**Candida albicans RAT1 (5'-3' exoribonuclease 2)**

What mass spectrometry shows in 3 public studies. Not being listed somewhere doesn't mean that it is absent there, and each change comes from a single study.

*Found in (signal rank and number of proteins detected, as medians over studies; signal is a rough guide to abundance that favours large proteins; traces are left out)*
- cultured cells [no. 1700 of 3800 (2 studies, 1500 to 1900)]
- bone marrow-derived macrophages (Mus musculus with Candida albicans) [no. 6500 of 9300 (1 study)]

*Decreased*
- Candida albicans SC5314 cells | YNB-NAG vs YNB minimal medium | 2× (n=4)
- Candida albicans SC5314 cells | Lee medium vs YNB minimal medium | 2.3× (n=4)